## Mus musculus Matn3 (Matrilin-3)

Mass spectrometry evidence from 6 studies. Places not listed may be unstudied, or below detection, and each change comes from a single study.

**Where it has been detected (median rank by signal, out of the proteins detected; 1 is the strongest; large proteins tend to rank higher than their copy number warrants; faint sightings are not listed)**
- forepaw: #360 of 3500 (1 study)
- cochlea: #330 of 1500 (1 study)
- nucleus pulposus: #1200 of 4300 (1 study)
- trachea: #740 of 1300 (1 study)

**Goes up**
- trametinib plus nintedanib (3 days) vs untreated, in secreted proteins in concentrated culture supernatant of mouse 9091 pancreatic cancer cells: 6.8-fold (n=3)
- trametinib plus nintedanib (7 days) vs untreated, in secreted proteins in concentrated culture supernatant of mouse 9091 pancreatic cancer cells: 3.8-fold (n=3)
- neonatal vs normal-hearing adult, in cochleae of male BALB/c mice vs cochleae of adult male BALB/c mice: quantified only in Neonate (n=3)

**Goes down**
- DSS colitis day 80 vs healthy, in decellularized extracellular matrix of colon from mice: 3.2-fold (n=5)